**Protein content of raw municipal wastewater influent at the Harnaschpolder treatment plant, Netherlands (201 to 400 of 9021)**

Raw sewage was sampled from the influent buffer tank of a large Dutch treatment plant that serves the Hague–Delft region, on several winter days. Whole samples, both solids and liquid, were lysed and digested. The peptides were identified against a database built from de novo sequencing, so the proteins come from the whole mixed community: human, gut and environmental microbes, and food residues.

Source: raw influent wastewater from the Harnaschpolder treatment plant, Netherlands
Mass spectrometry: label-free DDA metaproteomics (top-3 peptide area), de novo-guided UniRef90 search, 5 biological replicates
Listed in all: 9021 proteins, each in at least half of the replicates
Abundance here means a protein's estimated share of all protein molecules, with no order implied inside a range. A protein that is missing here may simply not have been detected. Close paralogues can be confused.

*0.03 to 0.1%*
gene or accession	protein name	matched species
A0A0M4GU14	3-isopropylmalate dehydrogenase	
A0A1C5P4F8	D-galactose/methyl-galactoside binding periplasmic protein MglB	
A0A1C5Q4T1	D-galactose/methyl-galactoside binding periplasmic protein MglB	
A0A1Y3C980	Large ribosomal subunit protein bL12	
A0A257EB95	Uncharacterized protein	
A0A2N6FYM8	Large ribosomal subunit protein uL23	
A0A2N6G0N7	Large ribosomal subunit protein uL23	
A0A2R4TIK4	Trimeric autotransporter adhesin YadA-like C-terminal membrane anchor domain-containing protein	
A0A353E530	L-arabinose isomerase	
A0A374G2T0	Extracellular solute-binding protein	
A0A374NC26	SipW-cognate class signal peptide	
A0A3E4KM20	Malate dehydrogenase	
A0A4Q1AL47	Large ribosomal subunit protein uL23	
A0A7C3M0V3	Elongation factor G	
A0A945M786	Chaperonin GroEL	
A0A947MG32	OmpA family protein	
A0A949PRG1	Porin	
A0A9D9LYD7	Large ribosomal subunit protein bL12	
A0A9D9WPZ1	Porin	
A0A9E0H5B5	Carbohydrate ABC transporter substrate-binding protein	
A0A9E0JZE9	D-galactose/methyl-galactoside binding periplasmic protein MglB	
acpP	Acyl carrier protein	Bergeyella zoohelcum
ACRYA_1439	Nitrite reductase NirS cytochrome cd1 type	Aliarcobacter cryaerophilus
B0174_00735	Large ribosomal subunit protein uL3	Arcobacter caeni
B0174_07520	Flagellar motor protein MotB	Arcobacter caeni
BACSTE_01552	Hsp20/alpha crystallin family protein	Bacteroides stercoris
BHF72_0576	Outer membrane family protein	Cloacibacterium normanense
BHF72_1017	Beta-Ig-H3/Fasciclin domain protein	Cloacibacterium normanense
BHF72_1964	MotA/TolQ/ExbB proton channel family protein	Cloacibacterium normanense
BHF72_2197	Outer membrane insertion C-terminal signal domain protein	Cloacibacterium normanense
BOLFYP28_01817	Acid shock protein	Bacteroides ovatus
BS638_01470	Flagellin	Clostridium tepidum
C1SCF055_LOCUS16937	Aconitate hydratase B	Cladocopium goreaui
C802_03005	Outer membrane protein	Phocaeicola sartorii
CJ668_08485	Large ribosomal subunit protein uL3	Aliarcobacter cryaerophilus
CJ669_07480	Large ribosomal subunit protein uL3	Aliarcobacter cryaerophilus
CJ670_03535	Peptidylprolyl isomerase	Aliarcobacter cryaerophilus
CJ670_08695	Large ribosomal subunit protein uL3	Aliarcobacter cryaerophilus
CJ673_00585	Large ribosomal subunit protein uL3	Aliarcobacter cryaerophilus
CJ673_01800	OmpA-like domain-containing protein	Aliarcobacter cryaerophilus
crr	Glucose-specific enzyme IIA component of PTS	Aeromonas veronii
D0TV46	Hsp20/alpha crystallin family protein	
DAA48_18050	PTS glucose transporter subunit IIA	Aeromonas veronii
DF188_00155	Catalase	Aliarcobacter skirrowii
DFP89_10970	Outer membrane protein OmpU	Paracoccus lutimaris
dnaK	Chaperone protein DnaK	Acinetobacter baylyi
dsrA	Dissimilatory sulfite reductase alpha subunit	Citrobacter freundii
DW026_06115	SPOR domain-containing protein	Segatella copri
DW079_09355	Aldose 1-epimerase	Segatella copri
DW828_09555	SusC/RagA family TonB-linked outer membrane protein	Parabacteroides merdae
EDC62_0913	Putative porin	Tibeticola sediminis
ERS852580_02424	Maltose-binding periplasmic proteins/domains	Agathobacter rectalis
ERS852582_01665	ABC transporter substrate-binding protein	Faecalibacterium prausnitzii
F7D25_14685	MotA/TolQ/ExbB proton channel family protein	Segatella copri
fba	Fructose-1 6-bisphosphate aldolase class II	Faecalibacterium duncaniae
G113_16470	PTS system glucose-specific transporter subunit IIA	Aeromonas molluscorum
G2HUP5	Small ribosomal subunit protein uS10	
G2HUP8	Large ribosomal subunit protein uL23	
gap	Glyceraldehyde-3-phosphate dehydrogenase	Moheibacter lacus
gapA	Glyceraldehyde-3-phosphate dehydrogenase	Tannerella forsythia
ghrB	Glyoxylate/hydroxypyruvate reductase B	Pseudomonas fluorescens
GKD95_02985	Pre-toxin TG domain-containing protein	Faecalibacterium prausnitzii
groEL	Chaperonin GroEL	Paracidovorax citrulli
GSF12_12555	Uncharacterized protein	Faucicola osloensis
GY1	Glycinin G1	Glycine max
GY2	Glycinin G2	Glycine max
GY4	Glycinin G4	Glycine max
HHL15_20120	Porin	Zoogloea dura
ITLN1	Intelectin-1	Homo sapiens
J0K2K6	Large ribosomal subunit protein uL15	
JEQ12_008123	Ig-like domain-containing protein	Ovis aries
KRT13	Keratin, type I cytoskeletal 13	Homo sapiens
KRT72	Keratin 72	Pongo abelii
LAMP2	Lysosome-associated membrane glycoprotein 2	Homo sapiens
leuB	3-isopropylmalate dehydrogenase	Acinetobacter baylyi
lpp	Major outer membrane lipoprotein Lpp	Tolumonas osonensis
LTF	Lactotransferrin	Homo sapiens
LYZ	Lysozyme C	Gallus gallus
M622_03860	Porin domain-containing protein	Thauera terpenica
M72_30591	BIG2 domain-containing protein	Roseburia faecis
mdh	Malate dehydrogenase	Phocaeicola vulgatus
MEP1B	Meprin A subunit beta	Homo sapiens
MG293_001087	Fibrinogen C-terminal domain-containing protein	Ovis ammon
MUC2	Mucin-2	Homo sapiens
ndk	Nucleoside diphosphate kinase	Acinetobacter calcoaceticus
nosZ	Nitrous-oxide reductase	Thauera phenolivorans
ORM1	Alpha-1-acid glycoprotein 1	Homo sapiens
P01085	Alpha-amylase inhibitor 0.19	Triticum aestivum
P0DOX7	Immunoglobulin kappa light chain	Homo sapiens
pal	Tol-Pal system peptidoglycan-associated lipoprotein	Arcobacter acticola
PAZ1	Serpin-Z4	Hordeum vulgare
ppdK	Pyruvate phosphate dikinase	Cloacibacterium normanense
pstS2	Phosphate ABC transporter substrate-binding protein	Streptococcus suis
Q8GZP6	11S globulin seed storage protein Ana o 2.0101	Anacardium occidentale
RHIZ70_4356	4Fe-4S Mo/W bis-MGD-type domain-containing protein	Ciceribacter selenitireducens
RJG51_04730	OmpA family protein	Arcobacter sp. AZ-2023
RP29_05050	Short-chain dehydrogenase	Acidovorax temperans
rplC	50S ribosomal protein L3	Arcobacter suis
rplL	Large ribosomal subunit protein bL12	Tolumonas osonensis
rplM	Large ribosomal subunit protein uL13	Acinetobacter baylyi
rplM	Large ribosomal subunit protein uL13	Polaromonas naphthalenivorans
rplT	Large ribosomal subunit protein bL20	Aeromonas enteropelogenes
rplT	Large ribosomal subunit protein bL20	Verminephrobacter eiseniae
rplU	50S ribosomal protein L21	Arcobacter sp. AZ-2023
rplU	Large ribosomal subunit protein bL21	Aliarcobacter cryaerophilus
rplW	Large ribosomal subunit protein uL23	Poseidonibacter ostreae
rplW	Large ribosomal subunit protein uL23	Aliarcobacter butzleri
rplW	Large ribosomal subunit protein uL23	Malaciobacter marinus
rplW	Large ribosomal subunit protein uL23	Halarcobacter anaerophilus
rplW	Large ribosomal subunit protein uL23	Arcobacter acticola
rpsC	Small ribosomal subunit protein uS3	Arcobacter sp. AZ-2023
rpsC	Small ribosomal subunit protein uS3	Aeromonas salmonicida
rpsF	Small ribosomal subunit protein bS6	Aeromonas molluscorum
rpsG	Small ribosomal subunit protein uS7	Acinetobacter baylyi
rpsJ	Small ribosomal subunit protein uS10	Acinetobacter baylyi
rpsJ	Small ribosomal subunit protein uS10	Arcobacter caeni
rpsJ	Small ribosomal subunit protein uS10	Malaciobacter marinus
rpsR	Small ribosomal subunit protein bS18	Phocaeicola vulgatus
rpsR	Small ribosomal subunit protein bS18	Bacteroides intestinalis
rpsR	Small ribosomal subunit protein bS18	Parabacteroides distasonis
S100A7	Protein S100-A7	Homo sapiens
SAMN02982919_01692	Uncharacterized protein	Giesbergeria anulus
SERPINB14B	Ovalbumin-related protein Y	Gallus gallus
TF	Serotransferrin	Homo sapiens
TMPRSS15	Enteropeptidase	Homo sapiens
TPI1	Triosephosphate isomerase	Gallus gallus
TTR	Transthyretin	Homo sapiens
UniRef100_UPI0002D4D53F	PTS glucose transporter subunit IIA	
UniRef100_UPI0004673BDF	50S ribosomal protein L7/L12	
UniRef100_UPI00047B3325	50S ribosomal protein L21	
UniRef100_UPI0004FFC26F	PTS glucose transporter subunit IIA	
UniRef100_UPI00051AC4F1	30S ribosomal protein S6	
UniRef100_UPI00058A1DA1	PTS glucose transporter subunit IIA	
UniRef100_UPI0005A66C20	PTS glucose transporter subunit IIA	
UniRef100_UPI0006822F90	30S ribosomal protein S6	
UniRef100_UPI0007189B51	PTS glucose transporter subunit IIA	
UniRef100_UPI00082ACF84	catalase	
UniRef100_UPI00082D352D	catalase	
UniRef100_UPI000D36C365	50S ribosomal protein L23	
UniRef100_UPI000E0A9EA7	30S ribosomal protein S10	
UniRef100_UPI00111A6BC6	30S ribosomal protein S3	
UniRef100_UPI00112F7ADF	50S ribosomal protein L25/general stress protein Ctc	
UniRef100_UPI0013204F59	PTS glucose transporter subunit IIA	
UniRef100_UPI0015E685A3	PTS glucose transporter subunit IIA	
UniRef100_UPI0016548C31	major outer membrane protein	
UniRef100_UPI00189E54A0	Hsp20/alpha crystallin family protein	
UniRef100_UPI0018AC06EA	Hsp20/alpha crystallin family protein	
UniRef100_UPI0018DF1A68	50S ribosomal protein L21	
UniRef100_UPI001C0A1127	50S ribosomal protein L23	
UniRef100_UPI001C2B8E0A	malate dehydrogenase	
UniRef100_UPI001C37A5C3	Hsp20/alpha crystallin family protein	
UniRef100_UPI001CE2DBA7	Hsp20/alpha crystallin family protein	
UniRef100_UPI001F2B85F8	30S ribosomal protein S3	
UniRef100_UPI001F569D4C	30S ribosomal protein S3	
UniRef100_UPI001FD0E164	50S ribosomal protein L20	
UniRef100_UPI0020C70464	50S ribosomal protein L23	
UniRef100_UPI002115E665	PTS glucose transporter subunit IIA	
UniRef100_UPI00214F2800	50S ribosomal protein L20	
UniRef100_UPI00216458CE	malate dehydrogenase	
UniRef100_UPI0021B15BF9	OmpA family protein	
UniRef100_UPI0021B15CBD	50S ribosomal protein L21	
UniRef100_UPI0021B53FD9	50S ribosomal protein L3	
UniRef100_UPI0021B5FC11	major outer membrane protein	
UniRef100_UPI002541E98F	30S ribosomal protein S6	
UniRef100_UPI002593D793	PTS glucose transporter subunit IIA	
UniRef100_UPI0028E8722E	30S ribosomal protein S6	
UniRef100_UPI00292DE0C5	acyl carrier protein	
UniRef100_UPI0029DE63D0	30S ribosomal protein S6	
UniRef100_UPI002AB7F179	methionine adenosyltransferase	
UniRef100_UPI002B46C437	30S ribosomal protein S6	
UniRef100_UPI002B4885A9	30S ribosomal protein S3	
UniRef100_UPI002B496CBC	30S ribosomal protein S3	
UniRef100_UPI003003EBF2	PTS glucose transporter subunit IIA	
UniRef100_UPI00301480F6	30S ribosomal protein S3	
UniRef90_UPI00001119AA	D-GLYCERALDEHYDE-3-PHOSPHATE DEHYDROGENASE	
UniRef90_UPI00001124D9	HEN EGG WHITE LYSOZYME	
UniRef90_UPI0000112E20		
UniRef90_UPI0004752454	50S ribosomal protein L18	
UniRef90_UPI000966FD35	cell surface protein	
UniRef90_UPI0009A55863	OmpA family protein	
UniRef90_UPI0013A5D49F	uncharacterized protein LOC107319244	
UniRef90_UPI0019197CD4	porin	
UniRef90_UPI0019E33A16	adenylyl-sulfate reductase subunit alpha	
UniRef90_UPI001AEC7280	Meprin A subunit beta	
UniRef90_UPI001BCC6C42	SusC/RagA family TonB-linked outer membrane protein	
UniRef90_UPI001BCDFA7C	SusE domain-containing protein	
UniRef90_UPI001C2C7E02	porin family protein	
UniRef90_UPI00211DA3FC	Transthyretin	
UniRef90_UPI0021B5FC11	major outer membrane protein	
UniRef90_UPI0024181411	Transthyretin	
UniRef90_UPI00260E3094	porin	
UniRef90_UPI0026704AAD	hypothetical protein	
UniRef90_UPI00273BF76D	OmpA family protein	
UniRef90_UPI0029558743	branched-chain amino acid ABC transporter substrate-binding protein	
UniRef90_UPI002BDE105B	isocitrate lyase	
UniRef90_UPI002C4DC149	isocitrate lyase	
VTG1	Vitellogenin-1	Gallus gallus
WFDC2	WAP four-disulfide core domain protein 2	Homo sapiens
XPNPEP2	Xaa-Pro aminopeptidase 2	Homo sapiens
ZRA01_04090	Porin domain-containing protein	Zoogloea ramigera